# DPY19L1, Dpy-19 like C-mannosyltransferase 1 in Bos taurus

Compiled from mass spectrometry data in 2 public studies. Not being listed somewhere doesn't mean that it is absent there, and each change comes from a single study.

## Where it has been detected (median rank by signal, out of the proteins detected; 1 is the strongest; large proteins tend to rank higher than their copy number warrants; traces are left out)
granulosa cells; no. 2400 of 4100 (1 study)
myoblasts; no. 3200 of 4800 (1 study)

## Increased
primary bovine myoblast lines derived from skeletal muscle and expanded in culture | conventional differentiation medium vs undifferentiated myoblasts in myoblast medium | 1.9-fold (n=2)